# Homo sapiens U2AF2, Splicing factor U2AF 65 kDa subunit [P26368] (entries 1 to 274 of 1099)

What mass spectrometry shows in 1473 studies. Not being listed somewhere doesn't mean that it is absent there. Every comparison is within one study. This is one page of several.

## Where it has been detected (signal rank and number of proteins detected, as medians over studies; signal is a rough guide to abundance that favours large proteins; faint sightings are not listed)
NCI-H660 cells  #100 of 9500 (1 study)
D283 Med cells  #120 of 9600 (1 study)
iPSC-derived retinal pigment epithelium  #160 of 7600 (1 study)
TIG-3 cells  #170 of 6700 (1 study)
low-grade serous ovarian cancer cells  #120 of 3400 (1 study)
Flp-In 293 cells  #190 of 7700 (1 study)
iPSC-derived endothelial cells  #190 of 6700 (1 study)
Merkel cell carcinoma xenograft tumor (Homo sapiens with Mus musculus)  #260 of 11000 (1 study)
double-positive cells  #190 of 5800 (1 study)
neurons  #190 of 5800 (1 study)
medulloblastoma  #220 of 7700 (2 studies, 180 to 260)
LP-1 cells  #230 of 8100 (1 study)
T-REx-293 cells  #220 of 7100 (2 studies, 160 to 270)
peripheral blood AML blasts  #200 of 5500 (1 study)
LM3 cells  #200 of 5300 (1 study)
HMC3 cells  #250 of 8100 (2 studies, 200 to 300)
DAOY cells  #220 of 5900 (2 studies, 160 to 270)
AML blasts  #220 of 5800 (2 studies, 140 to 290)
OV231 cells  #240 of 7200 (1 study)
HEK293 Flp-In cells  #270 of 8400 (1 study)
medulloblastoma tumor  #270 of 8300 (1 study)
ventricular zone  #160 of 2600 (1 study)
1321N1 cells  #330 of 11000 (1 study)
mammary epithelial and breast cancer cell lines  #210 of 4300 (1 study)
OPM-2 cells  #290 of 8100 (1 study)
peripheral blood leukemia cells  #240 of 5600 (3 studies, 230 to 350)
trophectoderm-like cells  #300 of 8600 (1 study)
cortical plate  #170 of 2600 (1 study)
SW1990 cells  #280 of 7000 (1 study)
MAST109 cells  #310 of 8700 (1 study)
HEK293T cells (Homo sapiens with Severe acute respiratory syndrome coronavirus 2)  #240 of 5200 (1 study)
prostate cancer organoids  #280 of 7100 (1 study)
cultured breast cell line  #280 of 6900 (1 study)
prostate cancer cells  #230 of 4500 (4 studies, 120 to 910)
glioma stem cells  #290 of 7000 (3 studies, 150 to 410)
neural stem cells  #320 of 8400 (2 studies, 310 to 330)
induced hepatocytes  #270 of 5900 (1 study)
imBMEP-A cells  #210 of 3500 (1 study)
mammary xenograft tumor (Homo sapiens with Mus musculus)  #320 of 8100 (1 study)
telencephalic organoids  #290 of 5900 (1 study)
Mast97 cells  #350 of 8700 (1 study)
A673 cells  #290 of 5900 (2 studies, 240 to 340)
pluripotent stem cells  #280 of 5600 (1 study)
KCNR cells  #350 of 8700 (1 study)
lymphoma cell lines  #370 of 9100 (1 study)
COR-L24 cells  #360 of 8500 (1 study)
SEM cells  #350 of 8100 (1 study)
HMy2.C1R cells  #350 of 7700 (1 study)
OVCAR-3 cells  #350 of 7300 (3 studies, 330 to 530)
iPSC-derived neurons  #330 of 6800 (6 studies, 150 to 850)
EOL-1 cells  #310 of 5900 (1 study)
brain organoids (Homo sapiens with Oropouche virus)  #300 of 5200 (1 study)
acute myeloid leukemia cells  #270 of 4300 (1 study)
KYSE-270 cells  #380 of 8300 (1 study)
hCMEC/D3 cells  #320 of 5500 (2 studies, 210 to 430)
293T cells (Homo sapiens with Severe acute respiratory syndrome coronavirus 2)  #370 of 7600 (1 study)
CD34+ bone marrow cells  #280 of 4100 (1 study)
HEK293 cells  #320 of 5300 (54 studies, middle half 230 to 450)
AML cells  #330 of 5800 (4 studies, 290 to 970)
JHOC-5 cells  #360 of 6900 (2 studies, 260 to 460)
HEK293T cells (Homo sapiens with Human immunodeficiency virus 1)  #120 of 800 (1 study)
B-ALL cells  #190 of 1800 (1 study)
QBI-293 cells  #370 of 7000 (1 study)
MV4-11 cells  #350 of 6300 (6 studies, 230 to 800)
lung adenocarcinoma cells  #380 of 7100 (2 studies, 270 to 480)
LS180 cells  #460 of 11000 (1 study)
K562 cells  #340 of 5900 (24 studies, middle half 280 to 530)
UT-7 cells  #340 of 5900 (1 study)
hESC-derived organoids  #380 of 7200 (1 study)
451Lu cells  #290 of 4000 (1 study)
WPMY-1 cells  #250 of 3100 (1 study)
KM12C cells  #380 of 6800 (1 study)
HEK293A cells  #310 of 4400 (1 study)
PL-21 cells  #350 of 5700 (1 study)
PeTa cells  #280 of 3700 (1 study)
MOLM-13 cells  #320 of 4800 (4 studies, 230 to 380)
1411H cells  #210 of 2100 (1 study)
MDA-MB-415 cells  #300 of 4000 (1 study)
WaGa cells (Homo sapiens with Merkel cell polyomavirus)  #300 of 4200 (1 study)
KM12SM cells  #380 of 6700 (1 study)
MEG-01 cells  #400 of 7300 (2 studies, 400 to 410)
H441 cells  #410 of 7600 (3 studies, 320 to 920)
Ewing sarcoma cells  #410 of 7300 (1 study)
T-ALL cells  #330 of 4800 (2 studies, 300 to 360)
colon cancer cells  #370 of 6100 (1 study)
IMR-32 cells  #270 of 3200 (1 study)
neural progenitor cells  #300 of 4000 (6 studies, 220 to 680)
MM6 cells  #370 of 5900 (1 study)
MUTZ-3 cells  #310 of 4200 (1 study)
293T cells  #360 of 5400 (2 studies, 320 to 390)
OCI cells  #260 of 2900 (1 study)
RPMI-8226 cells  #340 of 4900 (3 studies, 180 to 700)
EA.hy926 cells  #440 of 7900 (2 studies, 400 to 480)
differentiated neural progenitor cells  #380 of 5900 (1 study)
SaOS-2 cells  #370 of 5400 (2 studies, 240 to 500)
RS4;11 cells  #380 of 5800 (1 study)
LPS141 cells  #410 of 6600 (1 study)
kidney organoids  #310 of 3800 (2 studies, 120 to 510)
HAP1 cells  #430 of 7000 (12 studies, middle half 330 to 500)
thymus  #280 of 3100 (1 study)
U937 cells  #370 of 5400 (6 studies, 150 to 730)
induced pluripotent stem cells  #430 of 7000 (20 studies, middle half 260 to 540)
Jurkat cells  #380 of 5600 (19 studies, middle half 240 to 470)
KG-1a cells  #400 of 6000 (1 study)
HEK293T cells  #350 of 4700 (50 studies, middle half 240 to 620)
H4 cells  #370 of 5100 (1 study)
Calu-3 cells (Homo sapiens with Severe acute respiratory syndrome coronavirus 2)  #450 of 7400 (4 studies, 280 to 1300)
gastric cancer cell lines  #450 of 7500 (1 study)
A2780 cells  #410 of 6100 (4 studies, 300 to 520)
Calu-3 cells  #450 of 7400 (2 studies, 350 to 560)
MKL-1 cells (Homo sapiens with Merkel cell polyomavirus)  #330 of 3900 (1 study)
KG-1 cells  #410 of 6000 (1 study)
pluripotent stem cell-derived neurons  #340 of 4100 (1 study)
hTERT-BJ-5ta fibroblasts  #260 of 2300 (1 study)
HEL cells  #400 of 5500 (1 study)
ML-2 cells  #410 of 5800 (1 study)
chronic lymphocytic leukemia cells  #330 of 3800 (3 studies, 290 to 450)
CD4+ T cells  #390 of 5200 (4 studies, 150 to 600)
Mono-Mac-6 cells  #420 of 6000 (1 study)
IGROV1 cells  #390 of 5200 (1 study)
PC-3 and PC-3M cells  #280 of 2600 (1 study)
Panc-1 cells  #400 of 5300 (9 studies, middle half 290 to 520)
cultured cancer cells  #500 of 8300 (1 study)
U1 cells (Homo sapiens with Human immunodeficiency virus 1)  #440 of 6400 (1 study)
OCI-AML2 cells  #400 of 5200 (2 studies, 270 to 530)
A431/CCKBR cells  #330 of 3500 (1 study)
KBM-7 cells  #480 of 7500 (1 study)
MIA PaCa-2 cells  #400 of 5100 (13 studies, middle half 310 to 530)
VCaP cells  #440 of 6300 (2 studies, 400 to 480)
EBC-1 cells  #390 of 5000 (2 studies, 260 to 530)
cholangiocytes  #480 of 7500 (1 study)
N/TERT-1 keratinocytes  #460 of 6900 (1 study)
SW1463 cells  #530 of 8600 (1 study)
OVCAR-8 cells  #440 of 6000 (3 studies, 270 to 660)
SK-MEL-147 cells  #510 of 8000 (1 study)
PSN1 cells  #540 of 8900 (1 study)
Ramos cells  #380 of 4500 (5 studies, 210 to 2000)
SUP-T1 cells  #300 of 2700 (2 studies, 230 to 370)
A375R cells  #430 of 5600 (1 study)
enteroids  #460 of 6300 (1 study)
Huh7 cells  #480 of 6900 (13 studies, middle half 380 to 750)
adipose-derived stem cells  #320 of 3100 (1 study)
HGEK-16 gingival keratinocytes (Homo sapiens with Aggregatibacter aphrophilus with Aggregatibacter actinomycetemcomitans)  #330 of 3300 (1 study)
leukemic stem/progenitor cells  #510 of 7800 (1 study)
HEL92.1.7 cells  #440 of 5800 (1 study)
SD-1 cells  #440 of 5700 (1 study)
MelJuSo cells  #410 of 5000 (2 studies, 410 to 420)
BLM cells  #510 of 7700 (1 study)
A375 cells  #440 of 5600 (16 studies, middle half 330 to 510)
HL-60 cells  #400 of 4600 (6 studies, 270 to 660)
iPSC-derived dopaminergic neurons  #550 of 8800 (1 study)
NT2 cells  #460 of 6100 (2 studies, 350 to 570)
ME-1 cells  #450 of 5800 (1 study)
HMEC-1 cells  #340 of 3300 (1 study)
OV81.2 cells  #500 of 7200 (1 study)
SH-SY5Y cells  #500 of 7100 (16 studies, middle half 350 to 610)
KM12 cells  #440 of 5500 (2 studies, 200 to 680)
naive T cells  #440 of 5400 (1 study)
PLB-985 cells  #460 of 5900 (1 study)
iPSC-derived cardiomyocyte differentiation culture  #400 of 4400 (1 study)
mobilized peripheral blood CD34+ cells  #550 of 8300 (1 study)
hematopoietic stem cells  #350 of 3500 (1 study)
iPSC-derived cardiac cells  #500 of 6800 (1 study)
HGEK-16 gingival keratinocytes (Homo sapiens with Aggregatibacter aphrophilus)  #350 of 3300 (1 study)
low-grade serous ovarian carcinoma cell lines  #450 of 5500 (1 study)
OCI-AML3 cells  #400 of 4300 (3 studies, 320 to 440)
OMM2.5 cells  #350 of 3400 (1 study)
LUHMES cells  #420 of 4700 (2 studies, 350 to 480)
CD34+ hematopoietic stem/progenitor cells  #510 of 7000 (1 study)
HT-29 cells  #520 of 7100 (6 studies, 220 to 860)
HPB-ALL cells  #350 of 3200 (1 study)
HCC1937 cells  #390 of 4100 (1 study)
SET-2 cells  #480 of 5900 (1 study)
Kasumi-1 cells  #420 of 4500 (3 studies, 240 to 790)
MM.1S cells  #470 of 5600 (8 studies, middle half 390 to 620)
OCI-AML5 cells  #480 of 5900 (1 study)
SIG-M5 cells  #480 of 5800 (1 study)
SW480 cells  #500 of 6500 (9 studies, middle half 360 to 580)
NT2-D1 cells  #430 of 4800 (1 study)
Patu-T cells  #330 of 2800 (1 study)
PEO1 cells  #500 of 6300 (1 study)
embryonic stem cells  #530 of 7100 (6 studies, 330 to 1000)
LNCaP cells  #450 of 5000 (8 studies, middle half 390 to 590)
SK-MEL-239 cells  #430 of 4700 (1 study)
NB4 cells  #440 of 4900 (2 studies, 370 to 510)
KARPAS-45 cells  #370 of 3400 (1 study)
HGEK-16 gingival keratinocytes (Homo sapiens with Aggregatibacter actinomycetemcomitans)  #370 of 3300 (1 study)
induced neurons  #490 of 5900 (5 studies, 360 to 1600)
BeWo b30 cells  #410 of 4000 (1 study)
MCF7 cells  #410 of 4100 (38 studies, middle half 340 to 600)
SCC13 cells  #430 of 4400 (1 study)
BT-474 cells  #490 of 5800 (4 studies, 370 to 810)
HPNE cells  #460 of 4900 (1 study)
metastatic pancreatic ductal adenocarcinoma tumor  #540 of 7000 (1 study)
cortical organoids  #450 of 4800 (5 studies, 330 to 2000)
lentoid bodies  #610 of 8700 (1 study)
SK-MEL-2 cells  #530 of 6600 (1 study)
WM239A cells  #550 of 7200 (1 study)
HepAD38 cells  #440 of 4400 (1 study)
HepG2 cells  #500 of 5800 (21 studies, middle half 430 to 770)
liver sinusoidal endothelial cells  #550 of 6800 (1 study)
HGEK-16 gingival keratinocytes  #370 of 3100 (1 study)
AC16 cells  #540 of 6500 (2 studies, 390 to 690)
iPSC-derived myoblasts  #510 of 5700 (1 study)
HCCLM3 cells  #510 of 5800 (1 study)
Huh1 cells  #510 of 5900 (2 studies, 370 to 660)
DU145 cells  #530 of 6200 (2 studies, 510 to 550)
Huh7 cells (Homo sapiens with Severe acute respiratory syndrome coronavirus 2)  #520 of 5900 (2 studies, 460 to 570)
Ishikawa cells  #490 of 5400 (2 studies, 430 to 560)
MFM223 and MDA-MB-231 cells  #560 of 6900 (1 study)
RD cells  #600 of 7700 (2 studies, 440 to 750)
A549-ACE2 cells (Homo sapiens with Severe acute respiratory syndrome-related coronavirus)  #510 of 5700 (1 study)
SW620 cells  #480 of 5000 (6 studies, 290 to 620)
THP-1 cells (Homo sapiens with Semliki Forest virus)  #480 of 4900 (1 study)
RKO cells  #500 of 5200 (9 studies, middle half 340 to 510)
MDA-MB-436 cells  #280 of 1600 (1 study)
triple-negative breast cancer cells  #330 of 2300 (1 study)
hTERT RPE-1 cells  #580 of 7100 (3 studies, 420 to 1300)
MNT-1 cells  #520 of 5800 (2 studies, 440 to 610)
cerebral organoids  #510 of 5400 (9 studies, middle half 220 to 680)
ES-2 cells  #480 of 4800 (1 study)
SUM159PT cells  #520 of 5600 (6 studies, 330 to 720)
HCT116 cells  #500 of 5100 (34 studies, middle half 380 to 610)
tumor pericytes  #520 of 5600 (1 study)
A549-ACE2 cells  #530 of 5700 (3 studies, 280 to 560)
regulatory T cells  #390 of 3100 (1 study)
AsPC-1 cells  #440 of 4000 (3 studies, 350 to 630)
A549-ACE2 cells (Homo sapiens with Severe acute respiratory syndrome coronavirus 2)  #530 of 5700 (3 studies, 270 to 560)
NALM-6 cells  #630 of 8100 (1 study)
Huh7 xenograft tumor (Homo sapiens with Mus musculus)  #470 of 4400 (1 study)
Ewing sarcoma xenograft tumors (Homo sapiens with Mus musculus)  #530 of 5600 (1 study)
C-28/I2 cells  #440 of 3800 (1 study)
memory T cells  #520 of 5500 (1 study)
SF188 cells  #370 of 2800 (1 study)
AGS cells  #520 of 5300 (3 studies, 420 to 640)
tonsil  #430 of 3600 (2 studies, 310 to 540)
SU.86.86 cells  #640 of 7900 (1 study)
iPS cells  #420 of 3400 (5 studies, 300 to 480)
OECM-1 cells  #590 of 6700 (1 study)
umbilical cord blood  #340 of 2200 (1 study)
NB1 cells  #660 of 8300 (2 studies, 420 to 900)
CaOV3 cells  #510 of 5000 (1 study)
H460 cells  #500 of 4800 (2 studies, 470 to 530)
conventional CD4+ T cells  #400 of 3000 (1 study)
iPSC-derived astrocytes  #600 of 6800 (4 studies, 510 to 2100)
H1975 cells  #400 of 3000 (1 study)
SU-DIPGXIII cells  #370 of 2600 (1 study)
P12-ICHIKAWA cells  #420 of 3300 (1 study)
HCA2 fibroblasts  #320 of 2000 (1 study)
Burkitt lymphoma tumor  #510 of 4900 (1 study)
A549 cells (Homo sapiens with Influenza A virus)  #610 of 7100 (4 studies, 570 to 720)
glioblastoma stem cells  #400 of 2900 (2 studies, 340 to 450)
patient-derived glioblastoma cells  #470 of 4100 (1 study)
UM-UC-3 cells  #470 of 4100 (2 studies, 460 to 480)
OE33 cells  #500 of 4600 (2 studies, 350 to 640)
2102Ep cells  #420 of 3200 (1 study)
SK-MEL-28 cells  #620 of 7000 (2 studies, 510 to 720)
dentate gyrus  #520 of 4900 (1 study)
U2OS cells  #520 of 4800 (20 studies, middle half 350 to 730)
SK-N-BE(2) cells (Homo sapiens with Human alphaherpesvirus 3)  #560 of 5600 (1 study)
MDA-MB-231-LM2 cells  #560 of 5600 (1 study)
H9 embryonic stem cells  #500 of 4600 (1 study)
H1299 cells  #640 of 7300 (3 studies, 290 to 3400)
A549 cells (Homo sapiens with Influenza B virus)  #550 of 5300 (1 study)
1BR3-hTERT cells  #640 of 7400 (1 study)
HK-2 cells  #510 of 4600 (2 studies, 270 to 750)
colorectal cancer organoids  #590 of 6200 (3 studies, 450 to 1500)
SK-N-SH cells (Homo sapiens with West Nile virus)  #430 of 3200 (1 study)
RC-K8 cells  #670 of 7800 (1 study)
Huh-7 Lunet cells  #390 of 2700 (1 study)
AMO-1 cells  #480 of 3900 (2 studies, 290 to 660)
OMM2.3 cells  #440 of 3300 (1 study)
GP2d cells  #600 of 6200 (1 study)
HUVEC  #610 of 6300 (6 studies, 220 to 710)